== Myl10 (Myosin light chain 10) in Rattus norvegicus ==

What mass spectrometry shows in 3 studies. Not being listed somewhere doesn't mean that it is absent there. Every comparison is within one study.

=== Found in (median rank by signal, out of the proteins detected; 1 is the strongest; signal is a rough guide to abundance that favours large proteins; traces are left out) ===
* right ventricle — rank 120 of 5300 (1 study)
* left ventricle — rank 280 of 5400 (1 study)
* right atrium — rank 1500 of 5700 (1 study)
* left atrium — rank 2300 of 5600 (1 study)
* glomerulus — rank 3500 of 6200 (1 study)
* kidney tubules — rank 3800 of 5900 (1 study)

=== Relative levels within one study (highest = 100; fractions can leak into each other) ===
* right ventricle 100, left ventricle 40, right atrium 2, left atrium 1
* angiotumoroids 100

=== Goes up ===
* angiotumoroids of primary rat breast tumor cells co-cultured with adipose-derived microvascular fragments in low-attachment culture vs spheroids of primary rat breast tumor cells grown in low-attachment culture; angiotumoroid (tumor cells plus microvascular fragments) vs tumor cell spheroid: quantified only in Angiotumoroid (n=4)
* angiotumoroids of primary rat breast tumor cells co-cultured with adipose-derived microvascular fragments in low-attachment culture vs spheroids of rat adipose-derived microvascular fragments grown in low-attachment culture; angiotumoroid (tumor cells plus microvascular fragments) vs microvascular fragment spheroid: quantified only in Angiotumoroid (n=4)

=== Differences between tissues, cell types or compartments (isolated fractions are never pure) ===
* heart tissue of rats; left atrium vs left ventricle: 31-fold lower (n=3)
* heart tissue of rats; right atrium vs right ventricle: 41-fold lower (n=3)